## Mus musculus Gbp3 – Guanylate-binding protein 3 [Q61107]

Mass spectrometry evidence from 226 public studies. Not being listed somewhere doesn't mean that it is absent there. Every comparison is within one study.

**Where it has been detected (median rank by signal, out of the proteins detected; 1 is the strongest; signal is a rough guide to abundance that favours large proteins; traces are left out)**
• spinal cord macrophages  #310 of 8400 (1 study)
• peritoneal macrophages  #610 of 6800 (1 study)
• AML cells  #690 of 5600 (1 study)
• pericytes  #670 of 5000 (1 study)
• liver sinusoidal endothelial cells  #810 of 6500 (1 study)
• peritoneal exudate cells  #730 of 4700 (1 study)
• blood myeloid cells  #1100 of 6000 (1 study)
• lymph node T cells  #1200 of 7000 (1 study)
• bone marrow-derived dendritic cells (Mus musculus with Murine coronavirus)  #770 of 2600 (1 study)
• peritoneal mast cells  #1100 of 4700 (1 study)
• forebrain  #1500 of 7600 (1 study)
• bone marrow inflammatory monocytes  #1500 of 6700 (1 study)
• splenic red pulp macrophages  #1400 of 6400 (1 study)
• dorsal root ganglion macrophages  #790 of 1900 (1 study)
• spleen B cells  #1400 of 5900 (2 studies, 1300 to 1600)
• marginal zone B cells  #1400 of 4900 (1 study)
• splenic marginal zone B cells  #1400 of 4900 (1 study)
• activated splenocytes  #1400 of 5000 (1 study)
• Th17 cells  #1600 of 6000 (1 study)
• bone marrow monocytes  #1400 of 4100 (1 study)
• spleen  #1700 of 6300 (10 studies, middle half 1300 to 2000)
• B cells  #1700 of 6000 (3 studies, 1200 to 2000)
• diaphragm  #1700 of 6100 (1 study)
• brain endothelial cells  #1400 of 4300 (5 studies, 560 to 1600)
• blood progenitor cells  #2000 of 8300 (1 study)
• cytotoxic T cells  #1800 of 6600 (5 studies, 520 to 2000)
• naive CD8+ T cells  #1500 of 4700 (2 studies, 280 to 2800)
• bone marrow-derived macrophages  #1900 of 6100 (9 studies, middle half 1100 to 3000)
• colon  #2200 of 8200 (4 studies, 1700 to 2800)
• lung tumor  #1800 of 5000 (2 studies, 540 to 3000)
• pancreatic islets  #1900 of 5600 (2 studies, 1400 to 2300)
• natural killer cells  #1800 of 4600 (2 studies, 1200 to 2300)
• liver endothelial cells  #1700 of 4100 (1 study)
• γδT17 cells  #2200 of 6100 (1 study)
• activated B cells  #2500 of 7800 (2 studies, 2400 to 2500)
• colon (Mus musculus with Citrobacter rodentium)  #1900 of 4700 (1 study)
• cortical cultures (Mus musculus with Human alphaherpesvirus 1)  #1800 of 4100 (1 study)
• bone marrow pro/pre-B cells  #1900 of 4200 (1 study)
• gastruloids  #2200 of 5500 (1 study)
• induced regulatory T cells  #1800 of 3800 (1 study)
• CD4+ T cells  #2500 of 7100 (7 studies, 1400 to 4700)
• preosteoclasts  #2200 of 5600 (1 study)
• microglia  #2300 of 6100 (8 studies, middle half 2200 to 3100)
• peripheral nerve  #1600 of 2900 (1 study)
• CD8+ T cells  #2500 of 6600 (13 studies, middle half 910 to 2700)
• ileum  #2400 of 6100 (1 study)
• bone marrow-derived dendritic cells  #1600 of 2900 (2 studies, 1100 to 2100)
• cortical cultures  #2000 of 4200 (1 study)
• lung  #2400 of 6300 (13 studies, middle half 2200 to 3000)
• naive CD4+ T cells  #2000 of 4200 (2 studies, 1900 to 2100)
• spleen T cells  #1800 of 3300 (1 study)
• skin fibroblasts  #2300 of 5400 (1 study)
• heart left ventricle  #2300 of 4700 (2 studies, 2200 to 2500)
• hippocampus  #2800 of 6400 (4 studies, 1600 to 4200)
• pre-B cells  #2100 of 3100 (1 study)
• activated CD4+ T cells  #2500 of 4600 (2 studies, 1800 to 3300)
• cortical GFP-negative cells  #2200 of 3200 (1 study)
• small intestine  #3000 of 6000 (2 studies, 2600 to 3300)
• T cells  #3200 of 6800 (2 studies, 2600 to 3800)
• kidney glomerulus  #3700 of 8800 (1 study)
• cortex  #3300 of 6700 (1 study)
• subcutaneous white adipose tissue  #3100 of 6100 (3 studies, 2900 to 4100)
• lung neutrophils  #2600 of 4200 (1 study)
• cardiomyocytes  #3000 of 5500 (1 study)
• T-cell blasts  #2700 of 4100 (1 study)
• bone marrow  #3600 of 7600 (2 studies, 3500 to 3800)
• heart  #3000 of 5300 (4 studies, 1300 to 3500)
• liver  #3200 of 5900 (26 studies, middle half 2700 to 3700)
• brown adipose tissue  #3000 of 5300 (5 studies, 2300 to 4500)
• bone marrow neutrophils  #2800 of 4200 (1 study)
• colon epithelial cells  #3700 of 7700 (1 study)
• nucleus pulposus  #2800 of 4300 (1 study)
• thymus  #3800 of 7800 (3 studies, 2400 to 5000)
• lineage-negative bone marrow cells  #2700 of 4000 (1 study)
• subcutaneous adipose tissue  #4000 of 8700 (1 study)
• kidney  #3400 of 6000 (5 studies, 730 to 6100)
• embryonic fibroblasts  #3700 of 7300 (4 studies, 1400 to 4400)
• visceral adipose tissue  #4100 of 8700 (1 study)
• cultured microglia  #3700 of 7000 (1 study)
• spermatogonia  #3400 of 5900 (2 studies, 1900 to 4900)
• epididymal white adipose tissue  #3100 of 4800 (3 studies, 2700 to 4000)
• hepatocytes  #3800 of 7100 (2 studies, 3700 to 3900)
• intestine  #3600 of 6200 (2 studies, 2700 to 4500)
• adipose tissue  #3700 of 6500 (1 study)
• neural retina  #3400 of 5300 (1 study)
• left ventricle  #3300 of 4900 (1 study)
• left atrium  #3400 of 5300 (2 studies, 3300 to 3600)
• Th2 cells  #4200 of 7200 (2 studies, 4100 to 4200)
• distal colon  #3900 of 6000 (1 study)
• retina  #4300 of 7300 (1 study)
• prefrontal cortex  #4000 of 6200 (1 study)
• gonadal white adipocytes  #4500 of 7600 (1 study)
• forearm bone  #4200 of 6400 (1 study)
• femur  #4200 of 6200 (1 study)
• thoracic aorta  #4800 of 7900 (1 study)
• gonadal adipose tissue  #4400 of 6400 (1 study)
• ML-1 cells  #4600 of 7000 (1 study)
• cortical astrocytes  #4500 of 6500 (1 study)
• brain  #5300 of 8800 (2 studies, 4000 to 6600)
• glomeruli  #6100 of 9700 (1 study)
• thalamus  #6000 of 8800 (1 study)

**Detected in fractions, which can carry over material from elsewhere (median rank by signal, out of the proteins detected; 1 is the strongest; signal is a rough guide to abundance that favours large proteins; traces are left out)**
• pancreatic cancer cells, culture medium  #500 of 2800 (1 study)
• bone marrow, cytoplasm  #910 of 7300 (1 study)
• brain microvessels, microvascular fragments  #1000 of 9100 (1 study)
• liver, cytoplasm  #1900 of 6600 (1 study)
• bone marrow, membranes  #2400 of 8900 (1 study)

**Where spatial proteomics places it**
• cytoplasm  liver

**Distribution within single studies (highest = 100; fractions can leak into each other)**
• spleen 100, thymus 24
• microglia 100, cultured microglia 56, BV-2 cells 2
• spleen 100, small intestine 60, bone marrow 58, lung 55, down to kidney 28
• fractions of 4T1 cells: blebbisomes 100, motile vesicles 31, large extracellular vesicles 21, 2800 g pellet 18, down to small extracellular vesicles 9

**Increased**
• anti-CD40 + IL-4 (40 h) vs naive, in B cells purified from lymph nodes of adult C57BL/6 mice: 1.6x (n=3)
• GATA-2 -77 enhancer mutant vs wild type, in FACS-sorted blood progenitor cells from mice: 2.1x (n=3)
• MHV-A59 infection (16 h) vs mock, in GM-CSF-induced bone marrow-derived dendritic cells from mice: 2.4x (n=3)
• LPS (24 h) vs untreated, wild type, in bone marrow-derived macrophages from mice: 3.1x (n=3)
• LPS (48 h) vs untreated, wild type, in bone marrow-derived macrophages from mice: 2.7x (n=3)
• LPS vs untreated, in bone marrow-derived macrophages of C57BL/6 mice differentiated in culture with CSF1: 18x (n=3)
• LPS (10 ng/ml, 24 h) vs untreated, in bone marrow-derived macrophages differentiated in vitro with M-CSF from C57BL/6J mice: 4.8x (n=4)
• PGN4.9 nanoadjuvant vs no nanoadjuvant, in IL-4-polarised macrophages, in bone marrow-derived macrophages from C57BL/6 mice differentiated in culture with M-CSF: 2.6x (n=3)
• leukemia with heterozygous mutant IL7R vs control pro/pre-B cells, in sorted CD45-intermediate B220-intermediate IgM-negative pro- and pre-B cell precursors from bone marrow of mice: 14x (n=3)
• leukemia with homozygous mutant IL7R vs control pro/pre-B cells, in sorted CD45-intermediate B220-intermediate IgM-negative pro- and pre-B cell precursors from bone marrow of mice: 3.5x (n=3)
• T-cadherin siRNA vs control siRNA, in C2C12 mouse myotubes: 4.3x (n=4)
• lysolecithin lesion at 14 dpi vs no injection, in corpus callosum of mice: quantified only in 14 dpi (n=5)
• treated vs untreated, in distal colon of mice: 2.4x (n=8)
• Clpp knockout vs control, both with non-targeting siRNA, in immortalized mouse embryonic fibroblasts: 3.9x (n=3)
• Clpp knockout plus Lonp1 knockdown vs control, in immortalized mouse embryonic fibroblasts: 2.6x (n=3)
• serum/LIF steady state vs 2iL ground state, in mouse E14Tg2a embryonic stem cells: quantified only in SL steady state (n=3)
• anti-GluN1 autoantibody treatment vs control, in hippocampus of mice: 1.9x (n=10)
• LPS (24 h) vs untreated, in wild type cells, in immortalized adult-derived mouse microglial (IMG) cells: 18x (n=3)
• LPS (24 h) vs untreated, in Kdm5b knockout cells, in immortalized adult-derived mouse microglial (IMG) cells: 15x (n=3)
• LPS (24 h) vs untreated, in immortalized mouse macrophages (wild type): 20x (n=3)
• wild-type Citrobacter rodentium infection vs uninfected, in intestinal epithelial cells isolated from the colon of mice: 1.8x (n=2)
• Mycobacterium tuberculosis infection (MOI 5, 24 h) vs uninfected, in J774.2 mouse macrophage cells: 3.1x (n=3)
• unilateral ureteral obstruction vs sham operation, in kidney of adult mice: quantified only in UUO (n=5)
• high-fat diet, L-NAME and chronic hypoxia vs standard chow diet, in left ventricle of adult mice: 2.4x (n=5)
• AML1-ETO-driven vs MLL-AF9-driven leukemia, in leukemia stem cell-enriched GFP+Kit+ bone marrow cells from mice transplanted with LSK cells transduced with an oncogene: 2.3x (n=4)
• Slc6a6 (TauT) knockout vs wild type, in Lin-negative leukemia stem cells sorted from spleens of leukemic mice: 2.3x (n=5)
• CDAHFD vs regular chow, in liver of mice: 2.3x (n=6)
• CCl4 vs olive oil control, in liver of male C57BL/6 mice: 1.3x (n=3)
• HPRT1 DsiRNA lipid nanoparticles vs no lipid nanoparticles, wild type, in liver of mice: 5.4x (n=3)
• HPRT1 DsiRNA lipid nanoparticles vs no lipid nanoparticles, LDLR knockout, in liver of mice: 3.2x (n=3)
• advanced NASH (fibrotic) vs normal, in liver of mice: 1.7x (n=8)
• arachidonic acid-rich ARASCO oil diet vs standard HFFC diet, in Faah S268D knock-in mice, in liver of adult mice fed a high-fat, high-fructose, high-cholesterol (HFFC) diet: 1.8x (n=7)
• fast food-mimicking diet vs low-fat diet, both at 22 °C for 24 weeks, in liver of adult male mice: 1.5x (n=6)
• high-fat diet vs normal chow diet, in liver of mice: 2x (n=8)
• LPS plus insulin vs saline control, in lung of adult male C57BL/6 mice: quantified only in LPS + insulin (n=3)
• Neisseria OMVs (50 µg/mL, 24 h) vs PBS, in mouse macrophages in culture: 5.1x (n=3)
• rd10 (vehicle-treated) vs normal C57BL/6J, in neural retina of mice at postnatal day 18: quantified only in rd10 vehicle (n=4)
• cerulein-induced acute pancreatitis vs sham, in pancreas of mice: 1.8x (n=6)
• treated vs untreated, in proximal colon of mice: 2.7x (n=8)
• IFN-γ and LPS (24 h) vs untreated, in mouse RAW264.7 macrophage cell line: 18x (n=3, technical repeats)
• LPS vs untreated, in ROSA control knockout cells, in RAW264.7-Dox-Cas9 mouse macrophage cells with Cas9 induced by doxycycline: 12x (n=3)
• LPS (24 h) vs untreated, in mouse RAW 264.7 macrophage cells: 3.5x (n=3)
• 4 weeks vs 1 week of age, in spleen of C57BL/6J mice: 3.8x (n=10)
• activated (CD11a-positive) vs control (CD11a-negative) CD4+ T cells, in wild-type mice, in flow-sorted splenic CD4+ T cells from Plasmodium chabaudi-infected mice at day 6 of infection: 1.8x (n=3)
• IL-1β and IL-23 (psoriatic) vs IL-7 alone (homeostatic), in in vitro-expanded IL-17-producing γδ T cells from mouse lymph nodes: 2.4x (n=12)

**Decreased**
• activated vs naive, in primary B cells from mouse lymph nodes: 4x (n=3)
• anti-IgM (40 h) vs naive, in B cells purified from lymph nodes of adult C57BL/6 mice: 3.1x (n=3)
• anti-IgM + anti-CD40 + IL-4 (40 h) vs naive, in B cells purified from lymph nodes of adult C57BL/6 mice: 1.5x (n=3)
• anti-IgM + IL-4 (40 h) vs naive, in B cells purified from lymph nodes of adult C57BL/6 mice: 1.9x (n=3)
• LPS plus dexamethasone vs LPS alone (24 h), in bone marrow-derived macrophages differentiated in vitro with M-CSF from C57BL/6J mice: 1.6x (n=4)
• CD3/CD28 activation for 24 h vs non-stimulated, empty vector, in primary CD4+ T cells from mice transduced with an empty vector: 1.8x (n=4)
• CD3/CD28 activation for 48 h vs non-stimulated, empty vector, in primary CD4+ T cells from mice transduced with an empty vector: 2.7x (n=4)
• DSS colitis day 80 vs healthy, in decellularized extracellular matrix of colon from mice: 3x (n=5)
• 96 h vs 0 h, in mouse embryonic stem cell-derived gastruloids: quantified only in 0 h (n=3)
• 120 h vs 0 h, in mouse embryonic stem cell-derived gastruloids: quantified only in 0 h (n=3)
• medium from Atg7 knockout adipocytes vs medium from wild type adipocytes, both on high-fat diet, in medium conditioned for 24 h by gonadal white adipose tissue adipocytes from high-fat-diet-fed mice: 1.8x (n=4)
• Rbm20 P635L knock-in vs wild type, in NP-40 soluble fraction of left ventricles of 14-17 week old mice: 1.8x (n=6)
• Kdm5b knockout pool vs wild type, both with 50 mM ethanol for 24 h, in immortalized adult-derived mouse microglial (IMG) cells: 2.1x (n=3)
• Kdm5b knockout pool vs wild type, both with LPS for 24 h, in immortalized adult-derived mouse microglial (IMG) cells: 2.1x (n=3)
• 4 weeks vs 1 week of age, in kidney of C57BL/6J mice: 3.4x (n=10)
• treadmill exercise training vs sedentary, both on a high-fat diet, in liver of mice: 1.8x (n=8)
• osmotic stress (sucrose 450 mosm/L, 24 h) vs control medium, both Bpgm knockdown, in mouse embryonic fibroblast (MEF) cells: 4.9x (n=5)
• Psmb7 knockout vs ROSA control knockout, both stimulated with LPS, in RAW264.7-Dox-Cas9 mouse macrophage cells with Cas9 induced by doxycycline: 1.6x (n=3)
• cold (5 °C) vs thermoneutral (30 °C), 3 weeks, in subcutaneous white adipose tissue of male C57BL/6J mice: 1.5x (n=5)

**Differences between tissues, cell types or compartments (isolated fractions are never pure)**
• MoVes vs small EVs, in extracellular vesicles from mouse 4T1 breast cancer cells: 4x higher (n=3)
• isolated brain endothelial cells vs full brain tissue, in Mus musculus: 120x higher (n=4)
• liver vs brain, in Mus musculus: 1.5x higher (n=2)
• lung vs liver, in Mus musculus membranes: 1.8x higher (n=3)
• sorted mast cells vs total peritoneal exudate cells, in Mus musculus: 2.1x lower (n=6)
• TIS vs parental cell lysate, in Mus musculus T-cell blasts: 5.8x lower (n=3)
• CD8+ vs CD4+ T-cell blast lysate, in Mus musculus T-cell blasts: 2.5x higher (n=3)
• thymus vs spleen, in Mus musculus: 4.6x lower (n=3)